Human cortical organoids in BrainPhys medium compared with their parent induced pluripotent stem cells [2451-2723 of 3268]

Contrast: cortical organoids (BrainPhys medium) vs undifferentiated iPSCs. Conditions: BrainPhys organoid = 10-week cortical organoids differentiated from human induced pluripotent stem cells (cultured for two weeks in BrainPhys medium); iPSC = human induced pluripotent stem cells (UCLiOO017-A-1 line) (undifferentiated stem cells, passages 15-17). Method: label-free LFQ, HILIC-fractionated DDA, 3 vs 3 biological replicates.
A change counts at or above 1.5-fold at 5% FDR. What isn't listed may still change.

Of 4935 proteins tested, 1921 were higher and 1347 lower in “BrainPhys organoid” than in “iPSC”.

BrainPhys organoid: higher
Large ribosomal subunit protein uL22m (MRPL22) [Q9NWU5]  2.2x, 3/3 agree
TRPM8 channel-associated factor 1 (TCAF1) [Q9Y4C2]  2.2x, 3/3 agree
ELMO domain-containing protein 2 (ELMOD2) [Q8IZ81]  2.2x, 3/3 agree
Ferrochelatase, mitochondrial (FECH) [P22830]  2.2x, 3/3 agree
Nuclear transport factor 2 (NUTF2) [P61970]  2.2x, 3/3 agree
Exocyst complex component 8 (EXOC8) [Q8IYI6]  2.2x, 3/3 agree
Ubiquitin-like modifier-activating enzyme 6 (UBA6) [A0AVT1]  2.2x, 3/3 agree
Methylglutaconyl-CoA hydratase, mitochondrial (AUH) [Q13825]  2.2x, 3/3 agree
Vesicular integral-membrane protein VIP36 (LMAN2) [Q12907]  2.2x, 3/3 agree
AMP deaminase 2 (AMPD2) [Q01433]  2.2x, 3/3 agree
Phosphatidylserine lipase ABHD16A (ABHD16A) [O95870]  2.2x, 3/3 agree
Mitochondrial import receptor subunit TOM70 (TOMM70) [O94826]  2.2x, 3/3 agree
Vesicle-associated membrane protein 7 (VAMP7) [P51809]  2.2x, 3/3 agree
Calcium uptake protein 1, mitochondrial (MICU1) [Q9BPX6]  2.2x, 3/3 agree
6-phosphofructo-2-kinase/fructose-2,6-bisphosphatase 4 (PFKFB4) [Q16877]  2.2x, 2/2 agree
Transmembrane emp24 domain-containing protein 10 (TMED10) [P49755]  2.2x, 3/3 agree
Mitochondrial inner membrane m-AAA protease component paraplegin (SPG7) [Q9UQ90]  2.2x, 3/3 agree
Armadillo repeat-containing protein 10 (ARMC10) [Q8N2F6]  2.2x, 3/3 agree
Lipoamide acyltransferase component of branched-chain alpha-keto acid dehydrogenase complex, mitochondrial (DBT) [P11182]  2.2x, 3/3 agree
Tyrosine-protein kinase ABL2 (ABL2) [P42684]  2.2x, 3/3 agree
Trifunctional enzyme subunit alpha, mitochondrial (HADHA) [P40939]  2.2x, 3/3 agree
Cytoplasmic linker associated protein 2 (CLASP2) [E3W994]  2.2x, 3/3 agree
Peptide deformylase, mitochondrial (PDF) [Q9HBH1]  2.2x, 3/3 agree
sn-1-specific diacylglycerol lipase ABHD11 (ABHD11) [Q8NFV4]  2.2x, 3/3 agree
Diphosphomevalonate decarboxylase (MVD) [P53602]  2.2x, 3/3 agree
Glutathione S-transferase LANCL1 (LANCL1) [O43813]  2.2x, 3/3 agree
MICOS complex subunit MIC60 (IMMT) [Q16891]  2.2x, 3/3 agree
Phosphoribosyl pyrophosphate synthase-associated protein 2 (PRPSAP2) [O60256]  2.2x, 3/3 agree
Tyrosine-protein phosphatase non-receptor type 11 (PTPN11) [Q06124]  2.2x, 3/3 agree
Vacuolar protein sorting-associated protein 26A (VPS26A) [O75436]  2.1x, 3/3 agree
Copine-2 (CPNE2) [Q96FN4]  2.1x, 3/3 agree
Integrin alpha-2 (ITGA2) [P17301]  2.1x, 2/2 agree
Intraflagellar transport protein 27 homolog (IFT27) [Q9BW83]  2.1x, 3/3 agree
Mitochondrial inner membrane m-AAA protease component AFG3L2 (AFG3L2) [Q9Y4W6]  2.1x, 3/3 agree
Protein SCO2 homolog, mitochondrial (SCO2) [O43819]  2.1x, 3/3 agree
Retinol dehydrogenase 14 (RDH14) [Q9HBH5]  2.1x, 3/3 agree
Iron-sulfur cluster assembly 1 homolog, mitochondrial (ISCA1) [Q9BUE6]  2.1x, 3/3 agree
NADH dehydrogenase [ubiquinone] 1 alpha subcomplex subunit 10, mitochondrial (NDUFA10) [O95299]  2.1x, 3/3 agree
Beta-galactosidase (GLB1) [P16278]  2.1x, 3/3 agree
Isopentenyl-diphosphate Delta-isomerase 1 (IDI1) [Q13907]  2.1x, 3/3 agree
Alpha-1,6-mannosylglycoprotein 6-beta-N-acetylglucosaminyltransferase A (MGAT5) [Q09328]  2.1x, 3/3 agree
Calcium/calmodulin-dependent protein kinase type II subunit gamma (CAMK2G) [Q13555]  2.1x, 3/3 agree
Golgi reassembly-stacking protein 2 (GORASP2) [Q9H8Y8]  2.1x, 3/3 agree
Actin-related protein 3 (ACTR3) [P61158]  2.1x, 3/3 agree
ATP-dependent 6-phosphofructokinase, liver type (PFKL) [P17858]  2.1x, 3/3 agree
Mitogen-activated protein kinase 7 (MAPK7) [Q13164]  2.1x, 3/3 agree
2',5'-phosphodiesterase 12 (PDE12) [Q6L8Q7]  2.1x, 3/3 agree
Zinc finger protein 512 (ZNF512) [Q96ME7]  2.1x, 3/3 agree
Exportin-7 (XPO7) [Q9UIA9]  2.1x, 3/3 agree
Volume-regulated anion channel subunit LRRC8D (LRRC8D) [Q7L1W4]  2.1x, 3/3 agree
Lanosterol synthase (LSS) [P48449]  2.1x, 3/3 agree
Dynamin-1-like protein (DNM1L) [O00429]  2.1x, 3/3 agree
Centrosomal protein of 170 kDa (CEP170) [Q5SW79]  2.1x, 3/3 agree
Cysteine protease ATG4B (ATG4B) [Q9Y4P1]  2.1x, 3/3 agree
Mannose-1-phosphate guanylyltransferase catalytic subunit beta (GMPPB) [Q9Y5P6]  2.1x, 3/3 agree
Protein jagunal homolog 1 (JAGN1) [Q8N5M9]  2.1x, 3/3 agree
Rho GTPase-activating protein 23 (ARHGAP23) [Q9P227]  2.1x, 3/3 agree
Bis(5'-adenosyl)-triphosphatase ENPP4 (ENPP4) [Q9Y6X5]  2.1x, 3/3 agree
BCL2/adenovirus E1B 19 kDa protein-interacting protein 3-like (BNIP3L) [O60238]  2.1x, 3/3 agree
DIS3-like exonuclease 2 (DIS3L2) [Q8IYB7]  2.1x, 3/3 agree
Kinase suppressor of Ras 1 (KSR1) [Q8IVT5]  2.1x, 3/3 agree
All-trans-retinol 13,14-reductase (RETSAT) [Q6NUM9]  2.1x, 3/3 agree
Serine/threonine-protein kinase OSR1 (OXSR1) [O95747]  2.1x, 3/3 agree
Chitinase domain-containing protein 1 (CHID1) [Q9BWS9]  2.1x, 3/3 agree
Drebrin-like protein (DBNL) [Q9UJU6]  2.1x, 3/3 agree
Charged multivesicular body protein 3 (CHMP3) [Q9Y3E7]  2.1x, 3/3 agree
Dynactin subunit 2 (DCTN2) [Q13561]  2.1x, 3/3 agree
Obg-like ATPase 1 (OLA1) [Q9NTK5]  2.1x, 3/3 agree
Phosphatidylinositol 5-phosphate 4-kinase type-2 alpha (PIP4K2A) [P48426]  2.1x, 3/3 agree
Protein tyrosine phosphatase type IVA 2 (PTP4A2) [Q12974]  2.1x, 2/2 agree
Dihydropteridine reductase (QDPR) [P09417]  2.1x, 3/3 agree
NADH dehydrogenase [ubiquinone] 1 alpha subcomplex subunit 5 (NDUFA5) [Q16718]  2.1x, 3/3 agree
Small ribosomal subunit protein mS26 (MRPS26) [Q9BYN8]  2.1x, 3/3 agree
Hsc70-interacting protein (ST13/ST13P5) [P50502]  2.1x, 3/3 agree
F-box/LRR-repeat protein 18 (FBXL18) [Q96ME1]  2.1x, 3/3 agree
Myeloid-derived growth factor (MYDGF) [Q969H8]  2.1x, 3/3 agree
Methionine--tRNA ligase, mitochondrial (MARS2) [Q96GW9]  2.1x, 3/3 agree
Protein FAM91A1 (FAM91A1) [Q658Y4]  2.1x, 3/3 agree
Autophagy-related protein 2 homolog B (ATG2B) [Q96BY7]  2.1x, 3/3 agree
Actin-binding LIM protein 1 (ABLIM1) [O14639]  2.1x, 3/3 agree
Cytochrome c oxidase subunit 7A2-like, mitochondrial (COX7A2L) [O14548]  2.1x, 3/3 agree
Cortactin-binding protein 2 (CTTNBP2) [Q8WZ74]  2.1x, 3/3 agree
Large ribosomal subunit protein uL23m (MRPL23) [Q16540]  2.1x, 3/3 agree
Protein TMED8 (TMED8) [Q6PL24]  2.1x, 3/3 agree
RAB11-binding protein RELCH (RELCH) [Q9P260]  2.1x, 3/3 agree
E3 ubiquitin-protein ligase TRIM13 (TRIM13) [O60858]  2x, 2/2 agree
Mitochondrial fission factor (MFF) [Q9GZY8]  2x, 3/3 agree
NAD(P)H dehydrogenase [quinone] 1 (NQO1) [P15559]  2x, 3/3 agree
Phosphatidate cytidylyltransferase, mitochondrial (TAMM41) [Q96BW9]  2x, 3/3 agree
Sodium/potassium-transporting ATPase subunit beta-3 (ATP1B3) [P54709]  2x, 3/3 agree
Glutathione S-transferase Mu 1 (GSTM1) [P09488]  2x, 3/3 agree
DnaJ homolog subfamily B member 1 (DNAJB1) [P25685]  2x, 3/3 agree
Serine/threonine-protein kinase TAO2 (TAOK2) [Q9UL54]  2x, 3/3 agree
Ubiquitin-like modifier-activating enzyme 1 (UBA1) [P22314]  2x, 3/3 agree
Translocation protein SEC62 (SEC62) [Q99442]  2x, 3/3 agree
[Pyruvate dehydrogenase [acetyl-transferring]]-phosphatase 1, mitochondrial (PDP1) [Q9P0J1]  2x, 3/3 agree
Phenylalanine--tRNA ligase beta subunit (FARSB) [Q9NSD9]  2x, 3/3 agree
AP-1 complex subunit gamma-1 (AP1G1) [O43747]  2x, 3/3 agree
cAMP-dependent protein kinase catalytic subunit PRKX (PRKX) [P51817]  2x, 2/2 agree
Plexin-B2 (PLXNB2) [O15031]  2x, 3/3 agree
GPI-anchor transamidase component GPAA1 (GPAA1) [O43292]  2x, 3/3 agree
Tubulin-specific chaperone cofactor E-like protein (TBCEL) [Q5QJ74]  2x, 3/3 agree
Nicastrin (NCSTN) [Q92542]  2x, 3/3 agree
DNA-directed RNA polymerases I, II, and III subunit RPABC3 (POLR2H) [P52434]  2x, 3/3 agree
Prostaglandin E synthase 2 (PTGES2) [Q9H7Z7]  2x, 3/3 agree
cAMP-dependent protein kinase type I-beta regulatory subunit (PRKAR1B) [P31321]  2x, 3/3 agree
Beta-hexosaminidase subunit alpha (HEXA) [P06865]  2x, 3/3 agree
DnaJ homolog subfamily C member 11 (DNAJC11) [Q9NVH1]  2x, 3/3 agree
Leucine-rich repeat and calponin homology domain-containing protein 2 (LRCH2) [Q5VUJ6]  2x, 3/3 agree
CCA tRNA nucleotidyltransferase 1, mitochondrial (TRNT1) [Q96Q11]  2x, 3/3 agree
UDP-glucose:glycoprotein glucosyltransferase 1 (UGGT1) [Q9NYU2]  2x, 3/3 agree
Flotillin-1 (FLOT1) [O75955]  2x, 3/3 agree
Store-operated calcium entry-associated regulatory factor (SARAF) [Q96BY9]  2x, 2/2 agree
Cytochrome c oxidase subunit 6C (COX6C) [P09669]  2x, 3/3 agree
Kinase D-interacting substrate of 220 kDa (KIDINS220) [Q9ULH0]  2x, 3/3 agree
Phosphatidylinositol transfer protein alpha isoform (PITPNA) [Q00169]  2x, 3/3 agree
6-phosphogluconolactonase (PGLS) [O95336]  2x, 3/3 agree
Rho GTPase-activating protein 35 (ARHGAP35) [Q9NRY4]  2x, 3/3 agree
FHF complex subunit HOOK interacting protein 2A (FHIP2A) [Q5W0V3]  2x, 3/3 agree
Ubiquitin carboxyl-terminal hydrolase 47 (USP47) [Q96K76]  2x, 3/3 agree
Tumor susceptibility gene 101 protein (TSG101) [Q99816]  2x, 3/3 agree
Cytoplasmic dynein 1 light intermediate chain 1 (DYNC1LI1) [Q9Y6G9]  2x, 3/3 agree
Casein kinase II subunit alpha (CSNK2A1/CSNK2A3) [P68400]  2x, 3/3 agree
Actin, cytoplasmic 1 (ACTB) [P60709]  2x, 3/3 agree
Iron-sulfur cluster assembly factor IBA57, mitochondrial (IBA57) [Q5T440]  2x, 3/3 agree
Ubiquitin-conjugating enzyme E2 Z (UBE2Z) [Q9H832]  2x, 3/3 agree
Lysophospholipase-like protein 1 (LYPLAL1) [Q5VWZ2]  2x, 3/3 agree
Ubiquitin carboxyl-terminal hydrolase isozyme L5 (UCHL5) [Q9Y5K5]  2x, 3/3 agree
Protein disulfide-isomerase TMX3 (TMX3) [Q96JJ7]  2x, 3/3 agree
Transmembrane emp24 domain-containing protein 9 (TMED9) [Q9BVK6]  2x, 2/2 agree
Prohibitin-2 (PHB2) [Q99623]  2x, 3/3 agree
Polypeptide N-acetylgalactosaminyltransferase 16 (GALNT16) [Q8N428]  2x, 3/3 agree
Catechol O-methyltransferase (COMT) [P21964]  2x, 3/3 agree
Puromycin-sensitive aminopeptidase (NPEPPS) [P55786]  2x, 3/3 agree
Malignant T-cell-amplified sequence 1 (MCTS1) [Q9ULC4]  2x, 3/3 agree
Palmitoyltransferase ZDHHC17 (ZDHHC17) [Q8IUH5]  2x, 3/3 agree
Alpha/beta hydrolase domain-containing protein 17B (ABHD17B) [Q5VST6]  2x, 3/3 agree

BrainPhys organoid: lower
ATP-binding cassette sub-family F member 1 (ABCF1) [Q8NE71]  2.6x, 3/3 agree
Acyl-CoA (8-3)-desaturase (FADS1) [A0A0A0MR51]  2.6x, 2/2 agree
RNA transcription, translation and transport factor protein (RTRAF) [Q9Y224]  2.5x, 3/3 agree
TBC1 domain family member 15 (TBC1D15) [Q8TC07]  2.5x, 3/3 agree
RNA cytosine C(5)-methyltransferase NSUN2 (NSUN2) [Q08J23]  2.5x, 3/3 agree
Oligoribonuclease, mitochondrial (REXO2) [Q9Y3B8]  2.5x, 3/3 agree
Stalled ribosome sensor GCN1 (GCN1) [Q92616]  2.5x, 3/3 agree
Nuclear cap-binding protein subunit 3 (NCBP3) [Q53F19]  2.5x, 3/3 agree
Protein LSM12 (LSM12) [Q3MHD2]  2.5x, 3/3 agree
Septin-9 (SEPTIN9) [Q9UHD8]  2.5x, 3/3 agree
Replication protein A 14 kDa subunit (RPA3) [P35244]  2.5x, 3/3 agree
Patatin-like phospholipase domain-containing protein 6 (PNPLA6) [Q8IY17]  2.5x, 3/3 agree
SUMO-activating enzyme subunit 2 (UBA2) [Q9UBT2]  2.5x, 3/3 agree
E3 ubiquitin-protein ligase BRE1A (RNF20) [Q5VTR2]  2.5x, 3/3 agree
Interleukin enhancer-binding factor 2 (ILF2) [Q12905]  2.5x, 3/3 agree
Eukaryotic translation initiation factor 3 subunit L (EIF3L) [Q9Y262]  2.5x, 3/3 agree
LIM and cysteine-rich domains protein 1 (LMCD1) [Q9NZU5]  2.5x, 2/2 agree
Ubiquitin conjugation factor E4 B (UBE4B) [O95155]  2.5x, 2/2 agree
ATP-citrate synthase (ACLY) [P53396]  2.5x, 3/3 agree
Protein FAM98A (FAM98A) [Q8NCA5]  2.5x, 3/3 agree
Geranylgeranyl transferase type-1 subunit beta (PGGT1B) [P53609]  2.5x, 3/3 agree
Pterin-4-alpha-carbinolamine dehydratase (PCBD1) [P61457]  2.5x, 2/2 agree
tRNA (adenine(58)-N(1))-methyltransferase non-catalytic subunit TRM6 (TRMT6) [Q9UJA5]  2.5x, 2/2 agree
Jupiter microtubule associated homolog 1 (JPT1) [Q9UK76]  2.5x, 3/3 agree
Large ribosomal subunit protein eL18 (RPL18) [Q07020]  2.5x, 3/3 agree
Phosphoserine phosphatase (PSPH) [P78330]  2.5x, 3/3 agree
Small ribosomal subunit protein uS11 (RPS14) [P62263]  2.5x, 3/3 agree
U5 small nuclear ribonucleoprotein 40 kDa protein (SNRNP40) [Q96DI7]  2.5x, 3/3 agree
E3 ubiquitin-protein ligase XIAP (XIAP) [P98170]  2.5x, 2/2 agree
Large ribosomal subunit protein uL24 (RPL26) [P61254]  2.5x, 3/3 agree
BUB3-interacting and GLEBS motif-containing protein ZNF207 (ZNF207) [O43670]  2.5x, 3/3 agree
Ribonuclease P protein subunit p14 (RPP14) [O95059]  2.5x, 2/2 agree
Bifunctional glutamate/proline--tRNA ligase (EPRS1) [P07814]  2.5x, 3/3 agree
Hepatoma-derived growth factor (HDGF) [P51858]  2.5x, 3/3 agree
ELAV-like protein 1 (ELAVL1) [Q15717]  2.5x, 3/3 agree
GTP-binding nuclear protein Ran (RAN) [P62826]  2.5x, 3/3 agree
Ubiquitin-conjugating enzyme E2 H (UBE2H) [P62256]  2.5x, 3/3 agree
Serine/arginine-rich splicing factor 5 (SRSF5) [Q13243]  2.5x, 3/3 agree
Anaphase-promoting complex subunit 7 (ANAPC7) [Q9UJX3]  2.5x, 3/3 agree
Serine/threonine-protein kinase VRK1 (VRK1) [Q99986]  2.5x, 3/3 agree
PAX3- and PAX7-binding protein 1 (PAXBP1) [Q9Y5B6]  2.5x, 2/2 agree
Staphylococcal nuclease domain-containing protein 1 (SND1) [Q7KZF4]  2.5x, 3/3 agree
RNA-binding protein 14 (RBM14) [Q96PK6]  2.5x, 3/3 agree
SWI/SNF-related matrix-associated actin-dependent regulator of chromatin subfamily A containing DEAD/H box 1 (SMARCAD1) [Q9H4L7]  2.5x, 2/2 agree
Translocation protein SEC63 homolog (SEC63) [Q9UGP8]  2.5x, 3/3 agree
Protein scribble homolog (SCRIB) [Q14160]  2.4x, 3/3 agree
Glutaredoxin-3 (GLRX3) [O76003]  2.4x, 3/3 agree
Protein FMC1 homolog (FMC1/LUC7L2) [Q96HJ9]  2.4x, 3/3 agree
NudC domain-containing protein 1 (NUDCD1) [Q96RS6]  2.4x, 3/3 agree
G-rich sequence factor 1 (GRSF1) [Q12849]  2.4x, 3/3 agree
Mediator of RNA polymerase II transcription subunit 24 (MED24) [O75448]  2.4x, 2/2 agree
Translin-associated protein X (TSNAX) [Q99598]  2.4x, 2/2 agree
Dystonin (DST) [Q03001]  2.4x, 3/3 agree
Inverted formin-2 (INF2) [Q27J81]  2.4x, 3/3 agree
Clustered mitochondria protein homolog (CLUH) [I3L2B0]  2.4x, 3/3 agree
Glutamine--tRNA ligase (QARS1) [P47897]  2.4x, 3/3 agree
Rapamycin-insensitive companion of mTOR (RICTOR) [Q6R327]  2.4x, 3/3 agree
Exosome complex component RRP41 (EXOSC4) [Q9NPD3]  2.4x, 3/3 agree
U6 snRNA-associated Sm-like protein LSm8 (LSM8) [O95777]  2.4x, 2/2 agree
V-type proton ATPase 116 kDa subunit a 2 (ATP6V0A2) [Q9Y487]  2.4x, 2/2 agree
Protein O-glucosyltransferase 1 (POGLUT1) [Q8NBL1]  2.4x, 2/2 agree
Complex I assembly factor TIMMDC1, mitochondrial (TIMMDC1) [Q9NPL8]  2.4x, 3/3 agree
Large ribosomal subunit protein eL14 (RPL14) [P50914]  2.4x, 3/3 agree
Protein mago nashi homolog 2 (MAGOHB) [Q96A72]  2.4x, 3/3 agree
Elongator complex protein 3 (ELP3) [Q9H9T3]  2.4x, 3/3 agree
Cleavage and polyadenylation specificity factor subunit 6 (CPSF6) [Q16630]  2.4x, 3/3 agree
Caspase-3 (CASP3) [P42574]  2.4x, 3/3 agree
E3 ubiquitin-protein ligase RNF31 (RNF31) [Q96EP0]  2.4x, 3/3 agree
tRNA (guanine(37)-N(1))-methyltransferase (TRMT5) [Q32P41]  2.4x, 3/3 agree
Importin-5 (IPO5) [O00410]  2.4x, 3/3 agree
Calcyclin-binding protein (CACYBP) [Q9HB71]  2.4x, 3/3 agree
DCN1-like protein 5 (DCUN1D5) [Q9BTE7]  2.4x, 3/3 agree
High mobility group protein B1 (HMGB1/HMGB1P1) [P09429]  2.4x, 3/3 agree
ATP-dependent RNA helicase DDX3X (DDX3X) [O00571]  2.4x, 3/3 agree
Coiled-coil domain-containing protein 6 (CCDC6) [Q16204]  2.4x, 3/3 agree
ADP-ribosylation factor GTPase-activating protein 2 (ARFGAP2) [Q8N6H7]  2.4x, 3/3 agree
Eukaryotic peptide chain release factor subunit 1 (ETF1) [P62495]  2.3x, 3/3 agree
Golgi membrane protein 1 (GOLM1) [Q8NBJ4]  2.3x, 3/3 agree
Proteasome subunit beta type-7 (PSMB7) [Q99436]  2.3x, 3/3 agree
Nuclear pore complex protein Nup133 (NUP133) [Q8WUM0]  2.3x, 3/3 agree
Fermitin family homolog 2 (FERMT2) [Q96AC1]  2.3x, 3/3 agree
Probable ATP-dependent RNA helicase DDX5 (DDX5) [P17844]  2.3x, 3/3 agree
RNA-binding protein 8A (RBM8A) [Q9Y5S9]  2.3x, 3/3 agree
Thioredoxin domain-containing protein 17 (TXNDC17) [Q9BRA2]  2.3x, 3/3 agree
Quinone oxidoreductase PIG3 (TP53I3) [Q53FA7]  2.3x, 3/3 agree
Proteasome assembly chaperone 2 (PSMG2) [Q969U7]  2.3x, 3/3 agree
Large ribosomal subunit protein mL64 (GADD45GIP1) [Q8TAE8]  2.3x, 3/3 agree
Eukaryotic translation initiation factor 4E transporter (EIF4ENIF1) [Q9NRA8]  2.3x, 3/3 agree
Cytoplasmic dynein 2 heavy chain 1 (DYNC2H1) [Q8NCM8]  2.3x, 3/3 agree
Peptidyl-prolyl cis-trans isomerase D (PPID) [Q08752]  2.3x, 3/3 agree
Ribonuclease P protein subunit p40 (RPP40) [O75818]  2.3x, 2/2 agree
Activator of 90 kDa heat shock protein ATPase homolog 1 (AHSA1) [O95433]  2.3x, 3/3 agree
Mediator of RNA polymerase II transcription subunit 14 (MED14) [O60244]  2.3x, 2/2 agree
Heat shock 70 kDa protein 14 (HSPA14) [Q0VDF9]  2.3x, 3/3 agree
Paired amphipathic helix protein Sin3a (SIN3A) [Q96ST3]  2.3x, 3/3 agree
Lysine--tRNA ligase (KARS1) [Q15046]  2.3x, 3/3 agree
DNA topoisomerase 3-beta-1 (TOP3B) [O95985]  2.3x, 3/3 agree
Cleavage and polyadenylation specificity factor subunit 5 (NUDT21) [O43809]  2.3x, 3/3 agree
Regulation of nuclear pre-mRNA domain-containing protein 1B (RPRD1B) [Q9NQG5]  2.3x, 3/3 agree
Pre-mRNA-processing factor 39 (PRPF39) [Q86UA1]  2.3x, 3/3 agree
Leucine--tRNA ligase, cytoplasmic (LARS1) [Q9P2J5]  2.3x, 3/3 agree
Lamin-B2 (LMNB2) [Q03252]  2.3x, 3/3 agree
Heterogeneous nuclear ribonucleoprotein A0 (HNRNPA0) [Q13151]  2.3x, 3/3 agree
TATA-binding protein-associated factor 2N (TAF15) [Q92804]  2.3x, 3/3 agree
Nuclear pore complex protein Nup93 (NUP93) [Q8N1F7]  2.3x, 3/3 agree
Protein phosphatase 1B (PPM1B) [O75688]  2.3x, 2/2 agree
Cytospin-A (SPECC1L) [Q69YQ0]  2.3x, 3/3 agree
NADP-dependent malic enzyme (ME1) [P48163]  2.3x, 2/2 agree
Thiosulfate sulfurtransferase (TST) [Q16762]  2.2x, 3/3 agree
Zinc finger protein 22 (ZNF22) [P17026]  2.2x, 3/3 agree
Pogo transposable element with ZNF domain (POGZ) [Q7Z3K3]  2.2x, 3/3 agree
Crk-like protein (CRKL) [P46109]  2.2x, 3/3 agree
Uncharacterized protein KIAA2013 (KIAA2013) [Q8IYS2]  2.2x, 3/3 agree
ATP-dependent zinc metalloprotease YME1L1 (YME1L1) [Q96TA2]  2.2x, 3/3 agree
Splicing regulatory glutamine/lysine-rich protein 1 (SREK1) [Q8WXA9]  2.2x, 3/3 agree
Reticulocalbin-2 (RCN2) [Q14257]  2.2x, 3/3 agree
Cyclin-dependent kinase 18 (CDK18) [Q07002]  2.2x, 3/3 agree
Small ribosomal subunit protein eS4, X isoform (RPS4X/RPS4Y2) [P62701]  2.2x, 3/3 agree
NF-X1-type zinc finger protein NFXL1 (NFXL1) [Q6ZNB6]  2.2x, 2/2 agree
La-related protein 4B (LARP4B) [Q92615]  2.2x, 3/3 agree
NEDD4-binding protein 1 (N4BP1) [O75113]  2.2x, 3/3 agree
Thioredoxin domain-containing protein 12 (TXNDC12) [O95881]  2.2x, 3/3 agree
Sortilin-related receptor (SORL1) [Q92673]  2.2x, 3/3 agree
Protein FRG1 (FRG1) [Q14331]  2.2x, 2/2 agree
Transportin-1 (TNPO1) [Q92973]  2.2x, 3/3 agree
Annexin A11 (ANXA11) [P50995]  2.2x, 3/3 agree
Transcription elongation factor A protein-like 4 (TCEAL4) [Q96EI5]  2.2x, 2/2 agree
Cytosolic non-specific dipeptidase (CNDP2) [Q96KP4]  2.2x, 3/3 agree
Transcriptional repressor protein YY1 (YY1) [P25490]  2.2x, 3/3 agree
Ribonuclease H2 subunit C (RNASEH2C) [Q8TDP1]  2.2x, 2/2 agree
WD40 repeat-containing protein SMU1 (SMU1) [Q2TAY7]  2.2x, 3/3 agree
Cell division cycle and apoptosis regulator protein 1 (CCAR1) [Q8IX12]  2.2x, 3/3 agree
Carbonyl reductase [NADPH] 1 (CBR1) [P16152]  2.2x, 3/3 agree
Gamma-adducin (ADD3) [Q9UEY8]  2.2x, 3/3 agree
Cell cycle and apoptosis regulator protein 2 (CCAR2) [Q8N163]  2.2x, 3/3 agree
DNA topoisomerase 1 (TOP1) [P11387]  2.2x, 3/3 agree